Expansin-A5 (EXPA5) in Arabidopsis thaliana

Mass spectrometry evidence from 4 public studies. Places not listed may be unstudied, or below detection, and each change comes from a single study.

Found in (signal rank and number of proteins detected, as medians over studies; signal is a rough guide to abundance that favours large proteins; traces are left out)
• shoot | rank 3400 of 6100 (2 studies, 2800 to 4000)
• whole plant | rank 6700 of 10000 (1 study)

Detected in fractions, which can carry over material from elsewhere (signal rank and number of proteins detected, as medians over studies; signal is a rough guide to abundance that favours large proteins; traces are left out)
• leaf, cell wall | rank 440 of 2300 (1 study)